# Protein content of human KM12 colorectal cancer cells (KM12C and KM12SM, control and neurochondrin-silenced) [1-532 of 4262]

KM12C is a poorly metastatic human colorectal cancer line, and KM12SM is an isogenic derivative selected in mice for its ability to colonize the liver. Both lines were stably transduced with either a scrambled control shRNA or an shRNA against neurochondrin (NCDN), a mainly neuronal protein that is raised in the metastatic cells. Cells were held at confluence in serum-free medium for 48 h before lysis. The profile here averages all of these conditions.

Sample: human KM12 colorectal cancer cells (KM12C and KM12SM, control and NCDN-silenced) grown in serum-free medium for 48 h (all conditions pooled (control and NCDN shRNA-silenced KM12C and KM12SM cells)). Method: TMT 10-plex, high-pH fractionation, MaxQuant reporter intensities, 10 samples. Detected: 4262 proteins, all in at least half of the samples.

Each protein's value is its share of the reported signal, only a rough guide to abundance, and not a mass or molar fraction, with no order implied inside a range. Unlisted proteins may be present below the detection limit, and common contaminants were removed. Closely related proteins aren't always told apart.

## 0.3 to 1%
gene	protein
ACTG1/ACTB	Actin, cytoplasmic 2
ALDOA	Fructose-bisphosphate aldolase A
DYNC1H1	Cytoplasmic dynein 1 heavy chain 1
EEF1A1/EEF1A1P5	Elongation factor 1-alpha 1
EEF2	Elongation factor 2
ENO1	Alpha-enolase
EZR	Ezrin
FASN	Fatty acid synthase
FLNB	Filamin-B
GAPDH	Glyceraldehyde-3-phosphate dehydrogenase
GPI	Glucose-6-phosphate isomerase
H1-4	Histone H1.4
H1-5	Histone H1.5
H2BC14/H2BC15/H2BC9/…	Histone H2B type 1-M
HSP90AA1	Heat shock protein HSP 90-alpha
HSP90B1	Endoplasmin
HSPA5	Endoplasmic reticulum chaperone BiP
HSPA8	Heat shock cognate 71 kDa protein
HSPA9	Stress-70 protein, mitochondrial
HSPD1	60 kDa heat shock protein, mitochondrial
KRT8	Keratin, type II cytoskeletal 8
LMNA	Prelamin-A/C
MYH9	Myosin-9
NCL	Nucleolin
PGK1	Phosphoglycerate kinase 1
PKM	Pyruvate kinase PKM
RRBP1	Ribosome-binding protein 1
SPTBN1	Spectrin beta chain, non-erythrocytic 1
TPI1	Triosephosphate isomerase

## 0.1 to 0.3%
gene name	protein name
AARS1	Alanine--tRNA ligase, cytoplasmic
ACLY	ATP-citrate synthase
ACTN4	Alpha-actinin-4
AHNAK	Neuroblast differentiation-associated protein AHNAK
ALDH1A1	Aldehyde dehydrogenase 1A1
ANXA2/ANXA2P2	Annexin A2
ANXA3	Annexin A3
ANXA5	Annexin A5
APEX1	DNA repair nuclease/redox regulator APEX1
ATAD3A	ATPase family AAA domain-containing protein 3A
ATP1A1	Sodium/potassium-transporting ATPase subunit alpha-1
ATP5F1A	ATP synthase F(1) complex subunit alpha, mitochondrial
BCAP31	B-cell receptor-associated protein 31
CALR	Calreticulin
CAND1	Cullin-associated NEDD8-dissociated protein 1
CANX	Calnexin
CAP1	Adenylyl cyclase-associated protein 1
CAST	Calpastatin
CCT2	T-complex protein 1 subunit beta
CCT3	T-complex protein 1 subunit gamma
CCT4	T-complex protein 1 subunit delta
CCT5	T-complex protein 1 subunit epsilon
CCT7	T-complex protein 1 subunit eta
CCT8	T-complex protein 1 subunit theta
CFL1	Cofilin-1
CKAP4	Cytoskeleton-associated protein 4
CLTC	Clathrin heavy chain 1
CORO1C	Coronin-1C
CTTN	Src substrate cortactin
DDX1	ATP-dependent RNA helicase DDX1
DDX21	Nucleolar RNA helicase 2
DDX3X/DDX3Y	ATP-dependent RNA helicase DDX3X
DDX46	Probable ATP-dependent RNA helicase DDX46
DDX5	Probable ATP-dependent RNA helicase DDX5
DIAPH1	Protein diaphanous homolog 1
DKC1	H/ACA ribonucleoprotein complex subunit DKC1
DLD	Dihydrolipoyl dehydrogenase, mitochondrial
DPYSL2	Dihydropyrimidinase-related protein 2
ECHS1	Enoyl-CoA hydratase, mitochondrial
EEF1G	Elongation factor 1-gamma
EIF3A	Eukaryotic translation initiation factor 3 subunit A
EIF4A1	Eukaryotic initiation factor 4A-I
EIF4G1	Eukaryotic translation initiation factor 4 gamma 1
EIF5A/EIF5AL1/EIF5A2	Eukaryotic translation initiation factor 5A-1
EPRS1	Bifunctional glutamate/proline--tRNA ligase
FKBP4	Peptidyl-prolyl cis-trans isomerase FKBP4
FLNA	Filamin-A
GANAB	Neutral alpha-glucosidase AB
GARS1	Glycine--tRNA ligase
GCN1	Stalled ribosome sensor GCN1
GDI2	Rab GDP dissociation inhibitor beta
GLUD1/GLUD2	Glutamate dehydrogenase 1, mitochondrial
GMPS	GMP synthase [glutamine-hydrolyzing]
H1-2	Histone H1.2
H2AC14/H2AC12/H2AJ/…	Histone H2A type 1-J
H2AX	Histone H2AX
H4C1	Histone H4
HADH	Hydroxyacyl-coenzyme A dehydrogenase, mitochondrial
HADHA	Trifunctional enzyme subunit alpha, mitochondrial
HADHB	Trifunctional enzyme subunit beta, mitochondrial
HDGF	Hepatoma-derived growth factor
HK1	Hexokinase-1
HMGB1/HMGB1P1	High mobility group protein B1
HMGB2	High mobility group protein B2
HMGN2	Non-histone chromosomal protein HMG-17
HNRNPA0	Heterogeneous nuclear ribonucleoprotein A0
HNRNPA2B1	Heterogeneous nuclear ribonucleoproteins A2/B1
HNRNPC	Heterogeneous nuclear ribonucleoproteins C1/C2
HNRNPK	Heterogeneous nuclear ribonucleoprotein K
HNRNPM	Heterogeneous nuclear ribonucleoprotein M
HNRNPU	Heterogeneous nuclear ribonucleoprotein U
HP1BP3	Heterochromatin protein 1-binding protein 3
HSP90AB1	Heat shock protein HSP 90-beta
HSPA1B/HSPA1A	Heat shock 70 kDa protein 1B
HSPA4	Heat shock 70 kDa protein 4
HSPE1	10 kDa heat shock protein, mitochondrial
HYOU1	Hypoxia up-regulated protein 1
IDH1	Isocitrate dehydrogenase [NADP] cytoplasmic
IMMT	MICOS complex subunit MIC60
IQGAP1	Ras GTPase-activating-like protein IQGAP1
KIF5B	Kinesin-1 heavy chain
KRT18	Keratin, type I cytoskeletal 18
KRT19	Keratin, type I cytoskeletal 19
KTN1	Kinectin
LDHA	L-lactate dehydrogenase A chain
LMNB1	Lamin-B1
LONP1	Lon protease homolog, mitochondrial
LRPPRC	Leucine-rich PPR motif-containing protein, mitochondrial
MAP4	Microtubule-associated protein 4
MATR3	Matrin-3
MDH1	Malate dehydrogenase, cytoplasmic
MDH2	Malate dehydrogenase, mitochondrial
MTHFD1	C-1-tetrahydrofolate synthase, cytoplasmic
MYOF	Myoferlin
NOLC1	Nucleolar and coiled-body phosphoprotein 1
NONO	Non-POU domain-containing octamer-binding protein
NOP56	Nucleolar protein 56
NPM1	Nucleophosmin
NQO1	NAD(P)H dehydrogenase [quinone] 1
NUDC	Nuclear migration protein nudC
NUMA1	Nuclear mitotic apparatus protein 1
OXCT1	Succinyl-CoA:3-ketoacid coenzyme A transferase 1, mitochondrial
P4HB	Protein disulfide-isomerase
PA2G4	Proliferation-associated protein 2G4
PABPC1/PABPC3	Polyadenylate-binding protein 1
PARP1	Poly [ADP-ribose] polymerase 1
PDCD6IP	Programmed cell death 6-interacting protein
PDIA3	Protein disulfide-isomerase A3
PDIA4	Protein disulfide-isomerase A4
PGAM1	Phosphoglycerate mutase 1
PHB1	Prohibitin 1
PHB2	Prohibitin-2
PHGDH	D-3-phosphoglycerate dehydrogenase
PLEC	Plectin
PPA1	Inorganic pyrophosphatase
PPIA	Peptidyl-prolyl cis-trans isomerase A
PPIB	Peptidyl-prolyl cis-trans isomerase B
PRDX1	Peroxiredoxin-1
PRDX2	Peroxiredoxin-2
PRKDC	DNA-dependent protein kinase catalytic subunit
PSMD1	26S proteasome non-ATPase regulatory subunit 1
PYGB	Glycogen phosphorylase, brain form
PYGL	Glycogen phosphorylase, liver form
RAB1B/RAB1C	Ras-related protein Rab-1B
RAN	GTP-binding nuclear protein Ran
RANBP2	E3 SUMO-protein ligase RanBP2
RCC2	Protein RCC2
RPL11	Large ribosomal subunit protein uL5
RPL13	Large ribosomal subunit protein eL13
RPL23A	Large ribosomal subunit protein uL23
RPL3	Large ribosomal subunit protein uL3
RPL4	Large ribosomal subunit protein uL4
RPL5	Large ribosomal subunit protein uL18
RPL6	Large ribosomal subunit protein eL6
RPL7	Large ribosomal subunit protein uL30
RPN1	Dolichyl-diphosphooligosaccharide--protein glycosyltransferase subunit 1
RPS11	Small ribosomal subunit protein uS17
RPS19	Small ribosomal subunit protein eS19
RPS2	Small ribosomal subunit protein uS5
RPS3	Small ribosomal subunit protein uS3
RPS3A	Small ribosomal subunit protein eS1
RPS4X/RPS4Y2	Small ribosomal subunit protein eS4, X isoform
RPS6	Small ribosomal subunit protein eS6
RPS7	Small ribosomal subunit protein eS7
RPS9	Small ribosomal subunit protein uS4
RSL1D1	Ribosomal L1 domain-containing protein 1
SERBP1	SERPINE1 mRNA-binding protein 1
SFN	14-3-3 protein sigma
SFPQ	Splicing factor, proline- and glutamine-rich
SHMT2	Serine hydroxymethyltransferase, mitochondrial
SLC25A24	Mitochondrial adenyl nucleotide antiporter SLC25A24
SLC25A6	ADP/ATP translocase 3
SLK	STE20-like serine/threonine-protein kinase
SMC3	Structural maintenance of chromosomes protein 3
SND1	Staphylococcal nuclease domain-containing protein 1
SNRNP200	U5 small nuclear ribonucleoprotein 200 kDa helicase
SPTAN1	Spectrin alpha chain, non-erythrocytic 1
SSB	Lupus La protein
SYNCRIP	Heterogeneous nuclear ribonucleoprotein Q
TARS1	Threonine--tRNA ligase 1, cytoplasmic
TCOF1	Treacle protein
TFRC	Transferrin receptor protein 1
TKT	Transketolase
TLN1	Talin-1
TOMM70	Mitochondrial import receptor subunit TOM70
TOP1	DNA topoisomerase 1
TUBA1B	Tubulin alpha-1B chain
TUBB	Tubulin beta chain
TUFM	Elongation factor Tu, mitochondrial
UBA1	Ubiquitin-like modifier-activating enzyme 1
VCL	Vinculin
VCP	Transitional endoplasmic reticulum ATPase
VDAC1	Non-selective voltage-gated ion channel VDAC1
VDAC2	Non-selective voltage-gated ion channel VDAC2
XRCC5	X-ray repair cross-complementing protein 5
XRCC6	X-ray repair cross-complementing protein 6
YARS1	Tyrosine--tRNA ligase, cytoplasmic
YWHAE	14-3-3 protein epsilon
YWHAZ	14-3-3 protein zeta/delta

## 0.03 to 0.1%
gene	description
ABCE1	ATP-binding cassette sub-family E member 1
ACADM	Medium-chain specific acyl-CoA dehydrogenase, mitochondrial
ACAT1	Acetyl-CoA acetyltransferase, mitochondrial
ACO2	Aconitate hydratase, mitochondrial
ACOT1/ACOT2	Acyl-coenzyme A thioesterase 1
ACSL1	Long-chain-fatty-acid--CoA ligase 1
ACSL4	Long-chain-fatty-acid--CoA ligase 4
ACTN1	Alpha-actinin-1
ACTR3	Actin-related protein 3
ADAR	Double-stranded RNA-specific adenosine deaminase
AFG3L2	Mitochondrial inner membrane m-AAA protease component AFG3L2
AGR2	Anterior gradient protein 2 homolog
AHCY	Adenosylhomocysteinase
AIFM1	Apoptosis-inducing factor 1, mitochondrial
AIMP2	Aminoacyl tRNA synthase complex-interacting multifunctional protein 2
ALCAM	CD166 antigen
ALDH18A1	Delta-1-pyrroline-5-carboxylate synthase
ALDH2	Aldehyde dehydrogenase, mitochondrial
ALDH7A1	Alpha-aminoadipic semialdehyde dehydrogenase
ANXA1	Annexin A1
ANXA11	Annexin A11
ANXA4	Annexin A4
AP2B1	AP-2 complex subunit beta
AP3B1	AP-3 complex subunit beta-1
ARCN1	Coatomer subunit delta
ARPC2	Actin-related protein 2/3 complex subunit 2
ARPC4	Actin-related protein 2/3 complex subunit 4
ASS1	Argininosuccinate synthase
ATIC	Bifunctional purine biosynthesis protein ATIC
ATP1B1	Sodium/potassium-transporting ATPase subunit beta-1
ATP2A2	Sarcoplasmic/endoplasmic reticulum calcium ATPase 2
ATP5F1B	ATP synthase F(1) complex subunit beta, mitochondrial
ATP5F1C	ATP synthase F(1) complex subunit gamma, mitochondrial
ATP5PO	ATP synthase peripheral stalk subunit OSCP, mitochondrial
ATP6V1A	V-type proton ATPase catalytic subunit A
BCLAF1	Bcl-2-associated transcription factor 1
BSG	Basigin
BZW1	eIF5-mimic protein 2
CACYBP	Calcyclin-binding protein
CARS1	Cysteine--tRNA ligase, cytoplasmic
CCAR1	Cell division cycle and apoptosis regulator protein 1
CCAR2	Cell cycle and apoptosis regulator protein 2
CCDC124	Coiled-coil domain-containing protein 124
CCT6A	T-complex protein 1 subunit zeta
CDC37	Hsp90 co-chaperone Cdc37
CDC42	Cell division control protein 42 homolog
CDC5L	Cell division cycle 5-like protein
CHCHD3	MICOS complex subunit MIC19
CKAP5	Cytoskeleton-associated protein 5
CLIC1	Chloride intracellular channel protein 1
CMAS	N-acylneuraminate cytidylyltransferase
CMPK1	UMP-CMP kinase
COPA	Coatomer subunit alpha
COPB1	Coatomer subunit beta
COX4I1	Cytochrome c oxidase subunit 4 isoform 1, mitochondrial
CS	Citrate synthase, mitochondrial
CSDE1	Cold shock domain-containing protein E1
CSE1L	Exportin-2
CTNNA1	Catenin alpha-1
CTNND1	Catenin delta-1
CTSD	Cathepsin D
CUL2	Cullin-2
CYRIB	CYFIP-related Rac1 interactor B
DARS1	Aspartate--tRNA ligase, cytoplasmic
DBT	Lipoamide acyltransferase component of branched-chain alpha-keto acid dehydrogenase complex, mitochondrial
DDB1	DNA damage-binding protein 1
DDX17	Probable ATP-dependent RNA helicase DDX17
DDX23	Probable ATP-dependent RNA helicase DDX23
DDX39B	Spliceosome RNA helicase DDX39B
DECR1	2,4-dienoyl-CoA reductase [(3E)-enoyl-CoA-producing], mitochondrial
DEK	Protein DEK
DHX15	ATP-dependent RNA helicase DHX15
DHX9	ATP-dependent RNA helicase A
DLAT	Dihydrolipoyllysine-residue acetyltransferase component of pyruvate dehydrogenase complex, mitochondrial
DLST	Dihydrolipoyllysine-residue succinyltransferase component of 2-oxoglutarate dehydrogenase complex, mitochondrial
DNAJC8	DnaJ homolog subfamily C member 8
DNM2	Dynamin-2
DNMT1	DNA (cytosine-5)-methyltransferase 1
EDF1	Endothelial differentiation-related factor 1
EFTUD2	116 kDa U5 small nuclear ribonucleoprotein component
EIF1AX/EIF1AY	Eukaryotic translation initiation factor 1A, X-chromosomal
EIF2A	Eukaryotic translation initiation factor 2A
EIF2S1	Eukaryotic translation initiation factor 2 subunit 1
EIF2S2	Eukaryotic translation initiation factor 2 subunit 2
EIF3B	Eukaryotic translation initiation factor 3 subunit B
EIF3C/EIF3CL	Eukaryotic translation initiation factor 3 subunit C
EIF3H	Eukaryotic translation initiation factor 3 subunit H
EIF4B	Eukaryotic translation initiation factor 4B
EIF4E	Eukaryotic translation initiation factor 4E
EIF4G2	Eukaryotic translation initiation factor 4 gamma 2
EIF5B	Eukaryotic translation initiation factor 5B
EML4	Echinoderm microtubule-associated protein-like 4
EPB41L2	Band 4.1-like protein 2
ESD	S-formylglutathione hydrolase
ETFA	Electron transfer flavoprotein subunit alpha, mitochondrial
ETFB	Electron transfer flavoprotein subunit beta
FARSB	Phenylalanine--tRNA ligase beta subunit
FH	Fumarate hydratase, mitochondrial
FKBP3	Peptidyl-prolyl cis-trans isomerase FKBP3
GART	Trifunctional purine biosynthetic protein adenosine-3
GFM1	Elongation factor G, mitochondrial
GFPT1	Glutamine--fructose-6-phosphate aminotransferase [isomerizing] 1
GLOD4	Glyoxalase domain-containing protein 4
GOT1	Aspartate aminotransferase, cytoplasmic
GPD2	Glycerol-3-phosphate dehydrogenase, mitochondrial
GSPT1	Eukaryotic peptide chain release factor GTP-binding subunit ERF3A
GSS	Glutathione synthetase
GTF2I	General transcription factor II-I
H1-0	Histone H1.0
H1-10	Histone H1.10
H1-3	Histone H1.3
H3-3A	Histone H3.3
HARS1	Histidine--tRNA ligase, cytoplasmic
HDLBP	Vigilin
HIBCH	3-hydroxyisobutyryl-CoA hydrolase, mitochondrial
HK2	Hexokinase-2
HMGB3	High mobility group protein B3
HMGN4	High mobility group nucleosome-binding domain-containing protein 4
HNRNPA1/HNRNPA1L2/HNRNPA1L3	Heterogeneous nuclear ribonucleoprotein A1
HNRNPA3	Heterogeneous nuclear ribonucleoprotein A3
HNRNPAB	Heterogeneous nuclear ribonucleoprotein A/B
HNRNPD	Heterogeneous nuclear ribonucleoprotein D0
HNRNPL	Heterogeneous nuclear ribonucleoprotein L
HNRNPR	Heterogeneous nuclear ribonucleoprotein R
HNRNPUL2	Heterogeneous nuclear ribonucleoprotein U-like protein 2
HSD17B12	Very-long-chain 3-oxoacyl-CoA reductase
HSD17B4	Peroxisomal multifunctional enzyme type 2
HSDL2	Hydroxysteroid dehydrogenase-like protein 2
IARS1	Isoleucine--tRNA ligase, cytoplasmic
IARS2	Isoleucine--tRNA ligase, mitochondrial
IDH2	Isocitrate dehydrogenase [NADP], mitochondrial
IDH3A	Isocitrate dehydrogenase [NAD] subunit alpha, mitochondrial
ILF2	Interleukin enhancer-binding factor 2
ILF3	Interleukin enhancer-binding factor 3
JUP	Junction plakoglobin
KARS1	Lysine--tRNA ligase
KPNB1	Importin subunit beta-1
KRT7	Keratin, type II cytoskeletal 7
LAP3	Cytosol aminopeptidase
LARP1	La-related protein 1
LARP7	La-related protein 7
LARS1	Leucine--tRNA ligase, cytoplasmic
LBR	Delta(14)-sterol reductase LBR
LDHB	L-lactate dehydrogenase B chain
LETM1	Mitochondrial proton/calcium exchanger protein
LGALS3BP	Galectin-3-binding protein
LMNB2	Lamin-B2
LRRC59	Leucine-rich repeat-containing protein 59
LTA4H	Leukotriene A-4 hydrolase
LUC7L3	Luc7-like protein 3
MACF1	Microtubule-actin cross-linking factor 1, isoforms 1/2/3/4/5
MAT2A	S-adenosylmethionine synthase isoform type-2
MCCC2	Methylcrotonoyl-CoA carboxylase beta chain, mitochondrial
MCM3	DNA replication licensing factor MCM3
MCM4	DNA replication licensing factor MCM4
MIPEP	Mitochondrial intermediate peptidase
MKI67	Proliferation marker protein Ki-67
MLEC	Malectin
MYBBP1A	Myb-binding protein 1A
MYH14	Myosin-14
MYO1D	Unconventional myosin-Id
NAA15	N-alpha-acetyltransferase 15, NatA auxiliary subunit
NANS	N-acetylneuraminate-9-phosphate synthase
NARS1	Asparagine--tRNA ligase, cytoplasmic
NASP	Nuclear autoantigenic sperm protein
NCKAP1	Nck-associated protein 1
NIBAN2	Protein Niban 2
NIPSNAP1	Protein NipSnap homolog 1
NIT2	Omega-amidase NIT2
NME1	Nucleoside diphosphate kinase A
NME2/NME2P1	Nucleoside diphosphate kinase B
NNT	NAD(P) transhydrogenase, mitochondrial
NOC3L	Nucleolar complex protein 3 homolog
NOP2	28S rRNA (cytosine(4447)-C(5))-methyltransferase
NPEPPS	Puromycin-sensitive aminopeptidase
NSF	Vesicle-fusing ATPase
NUP93	Nuclear pore complex protein Nup93
OGDH	2-oxoglutarate dehydrogenase complex component E1
OLA1	Obg-like ATPase 1
OPA1	Dynamin-like GTPase OPA1, mitochondrial
PACSIN2	Protein kinase C and casein kinase substrate in neurons protein 2
PARK7	Parkinson disease protein 7
PCBP1	Poly(rC)-binding protein 1
PCNA	Proliferating cell nuclear antigen
PDS5A	Sister chromatid cohesion protein PDS5 homolog A
PFKP	ATP-dependent 6-phosphofructokinase, platelet type
PFN1	Profilin-1
PGAM5	Serine/threonine-protein phosphatase PGAM5, mitochondrial
PGM1	Phosphoglucomutase-1
PGM2	Phosphopentomutase
PLS3	Plastin-3
POR	NADPH--cytochrome P450 reductase
PPM1G	Protein phosphatase 1G
PPP1R12A	Protein phosphatase 1 regulatory subunit 12A
PPP2R1A	Serine/threonine-protein phosphatase 2A 65 kDa regulatory subunit A alpha isoform
PRDX6	Peroxiredoxin-6
PREP	Prolyl endopeptidase
PRKCSH	Glucosidase 2 subunit beta
PRPF40A	Pre-mRNA-processing factor 40 homolog A
PRPF6	Pre-mRNA-processing factor 6
PRPF8	Pre-mRNA-processing-splicing factor 8
PRPS2	Ribose-phosphate pyrophosphokinase 2
PSMC1	26S proteasome regulatory subunit 4
PSMD11	26S proteasome non-ATPase regulatory subunit 11
PSMD14	26S proteasome non-ATPase regulatory subunit 14
PSMD2	26S proteasome non-ATPase regulatory subunit 2
PSMD3	26S proteasome non-ATPase regulatory subunit 3
PSMD6	26S proteasome non-ATPase regulatory subunit 6
PSME2	Proteasome activator complex subunit 2
PTBP1	Polypyrimidine tract-binding protein 1
QARS1	Glutamine--tRNA ligase
RAB10	Ras-related protein Rab-10
RAB1A	Ras-related protein Rab-1A
RAC1/RAC3	Ras-related C3 botulinum toxin substrate 1
RACK1	Small ribosomal subunit protein RACK1
RALY	RNA-binding protein Raly
RANGAP1	Ran GTPase-activating protein 1
RARS1	Arginine--tRNA ligase, cytoplasmic
RBMX	RNA-binding motif protein, X chromosome
RHEB	GTP-binding protein Rheb
RHOA	Transforming protein RhoA
RNH1	Ribonuclease inhibitor
RPL10	Large ribosomal subunit protein uL16
RPL10A	Large ribosomal subunit protein uL1
RPL12	Large ribosomal subunit protein uL11
RPL13A	Large ribosomal subunit protein uL13
RPL15	Large ribosomal subunit protein eL15
RPL17	Large ribosomal subunit protein uL22
RPL18A	Large ribosomal subunit protein eL20
RPL19	Large ribosomal subunit protein eL19
RPL21	Large ribosomal subunit protein eL21
RPL23	Large ribosomal subunit protein uL14
RPL24	Large ribosomal subunit protein eL24
RPL26	Large ribosomal subunit protein uL24
RPL28	Large ribosomal subunit protein eL28
RPL29	Large ribosomal subunit protein eL29
RPL32	Large ribosomal subunit protein eL32
RPL35A	Large ribosomal subunit protein eL33
RPL37	Large ribosomal subunit protein eL37
RPL38	Large ribosomal subunit protein eL38
RPL7A	Large ribosomal subunit protein eL8
RPL9	Large ribosomal subunit protein uL6
RPLP0/RPLP0P6	Large ribosomal subunit protein uL10
RPS10	Small ribosomal subunit protein eS10
RPS13	Small ribosomal subunit protein uS15
RPS15A	Small ribosomal subunit protein uS8
RPS16	Small ribosomal subunit protein uS9
RPS18	Small ribosomal subunit protein uS13
RPS24	Small ribosomal subunit protein eS24
RPS25	Small ribosomal subunit protein eS25
RPS27A/UBA52/UBB/…	Ubiquitin-ribosomal protein eS31 fusion protein
RPS5	Small ribosomal subunit protein uS7
RPS8	Small ribosomal subunit protein eS8
RRP12	RRP12-like protein
RUVBL2	RuvB-like 2
SART3	Spliceosome associated factor 3, U4/U6 recycling protein
SBDS	Ribosome maturation protein SBDS
SCP2	Sterol carrier protein 2
SDHA	Succinate dehydrogenase [ubiquinone] flavoprotein subunit, mitochondrial
SEPTIN7	Septin-7
SEPTIN9	Septin-9
SERPINB1	Leukocyte elastase inhibitor
SERPINB5	Serpin B5
SERPINH1	Serpin H1
SF3A1	Splicing factor 3A subunit 1
SF3B1	Splicing factor 3B subunit 1
SF3B2	Splicing factor 3B subunit 2
SLC25A3	Solute carrier family 25 member 3
SLC3A2	Amino acid transporter heavy chain SLC3A2
SLTM	SAFB-like transcription modulator
SMARCA5	SWI/SNF-related matrix-associated actin-dependent regulator of chromatin subfamily A member 5
SMC1A	Structural maintenance of chromosomes protein 1A
SMC2	Structural maintenance of chromosomes protein 2
SMC4	Structural maintenance of chromosomes protein 4
SNX2	Sorting nexin-2
SNX6	Sorting nexin-6
SORD	Sorbitol dehydrogenase
SPCS2	Signal peptidase complex subunit 2
SQOR	Sulfide:quinone oxidoreductase, mitochondrial
SRP14	Signal recognition particle 14 kDa protein
SRRM2	Serine/arginine repetitive matrix protein 2
SRRT	Serrate RNA effector molecule homolog
SRSF6	Serine/arginine-rich splicing factor 6
ST13/ST13P5/ST13P4	Hsc70-interacting protein
STAU1	Double-stranded RNA-binding protein Staufen homolog 1
STIP1	Stress-induced-phosphoprotein 1
STT3B	Dolichyl-diphosphooligosaccharide--protein glycosyltransferase subunit STT3B
SUCLA2	Succinate--CoA ligase [ADP-forming] subunit beta, mitochondrial
SUCLG2	Succinate--CoA ligase [GDP-forming] subunit beta, mitochondrial
TALDO1	Transaldolase
TBRG4	FAST kinase domain-containing protein 4
TCP1	T-complex protein 1 subunit alpha
THRAP3	Thyroid hormone receptor-associated protein 3
THYN1	Thymocyte nuclear protein 1
TIMM44	Mitochondrial import inner membrane translocase subunit TIM44
TJP2	Tight junction protein 2
TMED10	Transmembrane emp24 domain-containing protein 10
TMPO	Lamina-associated polypeptide 2, isoform alpha
TPP2	Tripeptidyl-peptidase 2
TPR	Nucleoprotein TPR
TPT1	Translationally-controlled tumor protein
TPX2	Targeting protein for Xklp2
TRAP1	Heat shock protein 75 kDa, mitochondrial
TRIM28	Transcription intermediary factor 1-beta
TRMT10C	tRNA methyltransferase 10 homolog C
TUBB4B/TUBB4A	Tubulin beta-4B chain
U2SURP	U2 snRNP-associated SURP motif-containing protein
UBA2	SUMO-activating enzyme subunit 2
UBAP2L	Ubiquitin-associated protein 2-like
UBR4	E3 ubiquitin-protein ligase UBR4
UGDH	UDP-glucose 6-dehydrogenase
UGGT1	UDP-glucose:glycoprotein glucosyltransferase 1
UPF1	Regulator of nonsense transcripts 1
UQCRC1	Cytochrome b-c1 complex subunit 1, mitochondrial
UQCRC2	Cytochrome b-c1 complex subunit 2, mitochondrial
USP5	Ubiquitin carboxyl-terminal hydrolase 5
UTP20	Small subunit processome component 20 homolog
VAPB	Vesicle-associated membrane protein-associated protein B/C
VDAC3	Non-selective voltage-gated ion channel VDAC3
WARS1	Tryptophan--tRNA ligase, cytoplasmic
YWHAB	14-3-3 protein beta/alpha
YWHAH	14-3-3 protein eta
YWHAQ	14-3-3 protein theta
ZC3H15	Zinc finger CCCH domain-containing protein 15

The most abundant proteins are those expected of a cultured epithelial cell line: chaperones such as HSP90 and HSC70, glycolytic enzymes (pyruvate kinase, GAPDH, enolase, aldolase), and cytoskeletal proteins including non-muscle myosin-9, spectrins and filamin-B. Keratins 8, 18 and 19, the simple-epithelium keratins of intestinal cells, rank highly, as does ezrin, a membrane–actin linker typical of polarized epithelia. Because control and NCDN-silenced cells of both lines are mixed, these values describe the KM12 system as a whole rather than any single condition.